# Rattus norvegicus Stxbp5 Syntaxin-binding protein 5

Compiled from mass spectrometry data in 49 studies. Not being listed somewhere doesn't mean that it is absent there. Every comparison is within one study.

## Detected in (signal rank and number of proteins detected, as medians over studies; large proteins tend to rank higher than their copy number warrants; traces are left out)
- neurointermediate lobe of pituitary — #520 of 7400 (2 studies, 340 to 700)
- medial amygdala — #650 of 4500 (1 study)
- lateral septum — #780 of 3800 (1 study)
- hippocampus — #950 of 4200 (10 studies, middle half 890 to 1200)
- cerebellum molecular layer — #1200 of 5100 (1 study)
- spinal cord — #1300 of 5500 (4 studies, 1200 to 1800)
- frontal cortex — #1400 of 5800 (2 studies, 930 to 2000)
- neocortex — #1100 of 3300 (1 study)
- cerebellar white matter — #1400 of 4900 (1 study)
- INS-1 832/13 cells — #1200 of 3200 (1 study)
- cerebral cortex — #1300 of 3900 (1 study)
- blood — #790 of 1400 (1 study)
- brain — #1400 of 3200 (7 studies, 970 to 1600)
- nucleus accumbens — #2100 of 5900 (2 studies, 1700 to 2500)
- medial prefrontal cortex — #1800 of 4500 (1 study)
- cortical neurons — #2500 of 4700 (1 study)
- kidney — #3200 of 7300 (3 studies, 1700 to 4100)
- INS-1E cells — #3800 of 10000 (1 study)
- submandibular gland — #2800 of 4700 (1 study)
- cultured neuronal cells — #3500 of 6300 (1 study)
- heart — #3700 of 6700 (1 study)
- kidney tubules — #3500 of 5900 (1 study)
- INS-1 cells — #3200 of 5000 (1 study)
- glomerulus — #3700 of 6200 (1 study)
- trigeminal ganglion — #3300 of 4800 (1 study)
- NR8383 cells — #3900 of 6000 (1 study)
- bone marrow mesenchymal stromal cells — #5100 of 7300 (1 study)

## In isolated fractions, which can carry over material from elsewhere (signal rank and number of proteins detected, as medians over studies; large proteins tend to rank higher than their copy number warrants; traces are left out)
- frontal cortex, synaptosomes — #610 of 6700 (1 study)
- cultured neurons, membranes — #410 of 2300 (1 study)
- prefrontal cortex, synaptosomes — #380 of 1800 (1 study)
- brain, synaptic vesicles — #450 of 2300 (2 studies, 350 to 540)
- hippocampus, synaptosomes — #440 of 2100 (1 study)
- hippocampus, synaptoneurosomes — #680 of 3800 (1 study)
- INS-1E cells, membranes — #2800 of 9300 (1 study)

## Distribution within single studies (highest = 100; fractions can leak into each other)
- brain 100, spleen 26, kidney 22, lung 17
- fractions of INS-1E cells: membranes 100, whole 66, nucleus 38, cytoplasm 16

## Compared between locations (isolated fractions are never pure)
- Rattus norvegicus brain | synaptic vesicle fraction vs synaptosome fraction | 1.9x higher (n=3)
- Rattus norvegicus | brain vs liver | quantified only in brain (n=3)
- Rattus norvegicus INS-1E cells | cytoplasm vs total lysate | 5.3x lower (n=3)
- Rattus norvegicus INS-1E cells | nucleus vs total lysate | 1.8x lower (n=3)
- Rattus norvegicus | liver vs brain | 4.7x lower (n=8, technical repeats)